Dnali1 (Axonemal dynein light intermediate polypeptide 1), Rattus norvegicus

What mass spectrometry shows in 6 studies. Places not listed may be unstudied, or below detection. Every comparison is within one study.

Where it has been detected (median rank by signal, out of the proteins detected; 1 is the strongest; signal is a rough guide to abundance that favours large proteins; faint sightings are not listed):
  spermatids  #340 of 4200 (1 study)
  spermatocytes  #630 of 4300 (1 study)
  testis  #940 of 3000 (4 studies, 640 to 1200)
  Sertoli cells  #2200 of 4400 (1 study)

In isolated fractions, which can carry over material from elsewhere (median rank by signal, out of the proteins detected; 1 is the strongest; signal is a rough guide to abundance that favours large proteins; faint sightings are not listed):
  spermatids, manchette  #300 of 1700 (1 study)

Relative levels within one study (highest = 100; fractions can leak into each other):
  testis 100
  kidney 100, testis 64, lung 8

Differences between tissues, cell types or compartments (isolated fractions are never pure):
  lung vs kidney, in Rattus norvegicus: 12x lower (n=4)
  testis vs liver, both fresh frozen, in Rattus norvegicus: quantified only in testis frozen (n=4)